USH1 protein network component harmonin (USH1C), Canis lupus

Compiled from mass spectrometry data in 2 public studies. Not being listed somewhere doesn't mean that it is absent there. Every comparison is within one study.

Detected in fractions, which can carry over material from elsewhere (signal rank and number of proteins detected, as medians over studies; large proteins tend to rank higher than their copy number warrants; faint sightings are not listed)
- jejunum, mucus — #610 of 3500 (1 study)
- ileum, mucus — #600 of 3100 (1 study)
- duodenum, mucus — #680 of 3300 (1 study)
- proximal colon, mucus — #690 of 3200 (1 study)
- distal colon, mucus — #800 of 3600 (1 study)

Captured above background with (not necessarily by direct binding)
- Pals1-APEX2-EGFP with H2O2 (0 min) vs no-peroxide control, in streptavidin pull-downs of APEX2 proximity-labelled proteins from MDCK-II cells: quantified only in Pals1 0 min (n=3)